PP_5345, Acetyltransferase, GNAT family, Pseudomonas putida [Q88C38]

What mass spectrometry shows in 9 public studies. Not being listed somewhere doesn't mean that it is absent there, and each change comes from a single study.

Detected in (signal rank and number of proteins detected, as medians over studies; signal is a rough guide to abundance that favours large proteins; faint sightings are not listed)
• cultured cells  #1200 of 2100 (9 studies, middle half 1000 to 1300)

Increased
• L-malate added to D-alanine vs D-alanine alone — engineered Pseudomonas putida KT2440 strain grown in M9 minimal medium — 3.8x (n=3)
• CRISPRi PP_0813+PP_0814+PP_0815 vs control strain — Pseudomonas putida KT2440 CRISPRi strains engineered for isoprenol production — 1.5x (n=3)

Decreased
• gacA deletion vs parent strain — engineered Pseudomonas putida KT2440 strain 2162 cells — 1.8x (n=4)
• p-coumarate added to D-alanine and L-malate vs D-alanine and L-malate alone — engineered Pseudomonas putida KT2440 strain grown in M9 minimal medium — 2.2x (n=3)